# Sus scrofa Histone cluster 1 H1 family member e (HIST1H1E)

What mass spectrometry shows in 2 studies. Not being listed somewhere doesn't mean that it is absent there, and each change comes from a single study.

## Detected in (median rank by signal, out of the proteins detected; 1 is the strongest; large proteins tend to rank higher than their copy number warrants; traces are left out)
* distal colon; no. 45 of 3200 (1 study)
* cecum; no. 90 of 3500 (1 study)
* ileum; no. 160 of 3300 (1 study)
* jejunum; no. 170 of 3500 (1 study)
* proximal colon; no. 190 of 3500 (1 study)
* duodenum; no. 260 of 3500 (1 study)
* stomach pylorus; no. 320 of 3000 (1 study)
* stomach fundus; no. 330 of 2400 (1 study)

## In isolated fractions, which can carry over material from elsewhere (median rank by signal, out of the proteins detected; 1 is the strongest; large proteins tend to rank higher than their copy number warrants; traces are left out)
* small intestine, decellularized extracellular matrix; no. 32 of 320 (1 study)
* stomach, decellularized extracellular matrix; no. 32 of 310 (1 study)
* stomach, extracellular matrix; no. 90 of 560 (1 study)

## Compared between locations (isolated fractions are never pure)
* gastrointestinal mucus of adult pig; jejunum vs proximal colon: 2.3× higher (n=3)